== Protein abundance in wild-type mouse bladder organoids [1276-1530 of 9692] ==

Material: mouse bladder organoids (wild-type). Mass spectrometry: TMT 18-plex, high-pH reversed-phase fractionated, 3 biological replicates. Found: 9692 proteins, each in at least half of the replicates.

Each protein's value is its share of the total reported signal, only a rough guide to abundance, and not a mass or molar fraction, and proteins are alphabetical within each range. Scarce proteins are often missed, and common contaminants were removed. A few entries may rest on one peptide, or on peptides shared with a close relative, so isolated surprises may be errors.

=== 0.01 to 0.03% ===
gene	protein_id
Abcd3	P55096
Acadm	P45952
Acbd3	Q8BMP6
Acin1	Q9JIX8
Acot7	E9PYH2
Acox1	Q9R0H0
Agps	A2AL50
Aimp2	Q8R010
Aip	O08915
Ak3	Q9WTP7
Alad	P10518
Arfip1	G5E8V9
Arhgef2	H3BJU7
Ash2l	Q91X20
Atp6v1e1	P50518
Baz1b	Q9Z277
Bod1l	E9Q6J5
Bpnt1	A0A1B0GRV0
Brox	Q8K2Q7
Ca2	P00920
Camk2d	A0A0G2JGS4
Camsap2	H7BX08
Carmil1	Q6EDY6
Cbr1	P48758
Ccdc124	Q9D8X2
Ccdc22	Q9JIG7
Ccdc47	Q9D024
Cdk1	P11440
Cert1	Q9EQG9
Chchd3	Q9D9P1
Chd8	Q09XV5
Chmp1b1	Q99LU0
Chmp2a	Q9DB34
Cope	O89079
Cox6b1	P56391
Cpne3	Q8BT60
Cpt2	P52825
Crip2	Q9DCT8
Csnk2a2	O54833
Cstf3	Q99LI7
Cyb5b	Q9CQX2
Dbnl	Q62418
Ddx23	D3Z0M9
Ddx27	Q921N6
Dgka	O88673
Dglucy	E9QMK9
Dhfr	P00375
Dhx30	A0A0G2JGL8
Diaph2	Q6W4W7
Dkc1	Q9ESX5
Dnajb4	Q9D832
Dnpep	Q3TVK3
Dock9	A0A1D5RMM1
Dsg3	O35902
Dync1li2	Q6PDL0
Eef1e1	Q9D1M4
Eif2b2	Q99LD9
Eif3j2	Q66JS6
Eif3m	Q99JX4
Eloa	Q8CB77
Emd	O08579
Eppk1	Q8R0W0
Erap1	Q9EQH2
Ero1a	Q8R180
Esrp1	F8WGU3
Exoc4	O35382
Exoc6b	A6H5Z3
Fam83b	Q0VBM2
Far1	Q922J9
Fbp2	P70695
Galnt3	P70419
Gbf1	Q6DFZ1
Gfus	P23591
Gltp	Q9JL62
Gna13	P27601
Golga5	Q9QYE6
Golim4	D3YVW2
Gphn	A0JNY3
Gpr160	Q3U3F9
Gps1	A0A140LJB7
Gsdmc2	Q2KHK6
Gusb	P12265
H3c1	P68433
Hadh	Q61425
Heatr1	G3X9B1
Hmbs	P22907
Hmox2	O70252
Hook2	Q7TMK6
Hook3	Q8BUK6
Hpcal1	P62748
Hprt1	P00493
Hspa2	P17156
Htatip2	Q3U816
Htatsf1	Q8BGC0
Idh3g	P70404
Ilf3	A0A1L1STE4
Impa1	Q924B0
Inf2	E9QLA5
Ints1	K3W4P2
Itsn2	Q9Z0R6
Kdm3b	Q6ZPY7
Kif2a	P28740
Larp4b	Q6A0A2
Lig3	Q3UC82
Lrpap1	P55302
Lrrc40	A0A0R4J0W6
Mad1l1	Q9WTX8
Man2a1	P27046
Map1s	Q8C052
Mapk14	P47811
Marcksl1	P28667
Mbnl2	Q8C181
Mcu	Q3UMR5
Micu1	Q8VCX5
Mob1b	Q8BPB0
Mprip	Q5SWZ5
Mrps27	Q8BK72
Mtarc2	Q922Q1
Mycbp2	F6SMY7
Myo5a	D3Z4J3
Ndufa10	Q99LC3
Ndufa8	Q9DCJ5
Ndufa9	A0A0R3P9C8
Ndufb5	Q9CQH3
Ndufs7	Q9DC70
Necap2	Q9D1J1
Nectin1	Q9JKF6
Nfkb1	P25799
Nipbl	Q6KCD5
Nln	Q91YP2
Nmt2	O70311
Nop56	Q9D6Z1
Nsdhl	Q9R1J0
Nub1	P54729
Nufip2	Q5F2E7
Nup188	Q6ZQH8
Nup62	Q63850
Oat	P29758
Otud4	B2RRE7
Pafah1b3	Q61205
Pdcd11	Q6NS46
Pdcd4	Q61823
Pdlim7	Q3TJD7
Pfkfb2	A0A087WRG0
Phldb1	E9PWB1
Phldb2	Q8K1N2
Pkn2	G3UZM9
Plch2	A2AP18
Plod2	Q9R0B9
Poldip3	Q8BG81
Ppil1	Q9D0W5
Ppp1r10	Q80W00
Ppp2r1b	Q7TNP2
Prdx3	P20108
Prkaa1	Q3TUQ7
Prkaca	P05132
Prkag1	O54950
Prpf3	Q922U1
Prrc1	Q3UPH1
Psmb6	Q60692
Ptcd3	Q14C51
Ptges	Q9JM51
Ptk7	Q8BKG3
Ptpa	P58389
Q91Z58	Q91Z58
Rabep1	O35551
Rabgap1	A2AWA9
Rbm17	Q8JZX4
Rbm39	Q8VH51
Rcor1	Q8CFE3
Rnf40	Q3U319
Robo1	G5E843
Rpa1	Q5SWN2
Rsu1	Q01730
RTRAF	Q9CQE8
Sart1	Q9Z315
Sbds	P70122
Sbno1	B2RRI2
Scfd1	Q8BRF7
Sec11a	D3Z569
Sec22b	O08547
Sec23b	Q9D662
Sf1	D3YZC9
Sfr1	Q8BP27
Sh3glb1	Q9JK48
Sh3pxd2b	A2AAY5
Shmt1	P50431
Sin3a	Q60520
Slc25a4	P48962
Slc4a7	D3Y272
Smarce1	O54941
Smu1	Q3UKJ7
Snrnp70	Q62376
Snrpa	Q62189
Snrpa1	P57784
Snw1	A0A0B4J1E2
Snx12	Q3TGS7
Snx18	Q8C788
Snx9	Q91VH2
Spcs2	Q9CYN2
Spr	G3UXX3
Sptbn2	Q68FG2
Srsf2	Q62093
Ssr1	Q9CY50
Ssr4	Q9D8L3
Stam2	O88811
Stk26	Q99JT2
Strn	O55106
Strn3	Q9ERG2
Stt3b	A0A0R4J0D3
Stub1	Q9WUD1
Stx12	Q9ER00
Stxbp2	Q64324
Stxbp3	Q60770
Sumo2	H7BWX9
Supt6h	Q62383
Sympk	Q80X82
Taf15	Q8BQ46
Tax1bp1	Q3UKC1
Tbc1d8b	A3KGB4
Tbl1xr1	Q8BHJ5
Tex10	Q3URQ0
Timm23	Q9CXU4
Timm44	O35857
Tm9sf3	Q9ET30
Tmem214	Q8BM55
Tpd52	E9PUA7
Tpd52l2	Q9CYZ2
Trio	Q0KL02
Trrap	A0A1D5RLL4
Tubb6	Q922F4
Tut7	Q5BLK4
Uba3	Q8C878
Ubap2	Q91VX2
Ube2o	Q6ZPJ3
Ubqln1	Q8R317
Ubr2	Q6WKZ8
Ubtf	A2AWT5
Ubxn7	G5E8R8
Ufc1	Q9CR09
Uhrf1	Q8VDF2
Vapa	Q9WV55
Vdac3	J3QMG3
Vps26b	Q8C0E2
Vps36	Q91XD6
Wars1	P32921
Wasf2	Q8BH43
Xpo7	A0A2I3BQV5
Xrcc5	P27641
Ylpm1	D3YWX2
Yme1l1	O88967
Ythdf3	Q8BYK6
Zmynd8	A2A483
Znf207	Q9JMD0
Zpr1	Q62384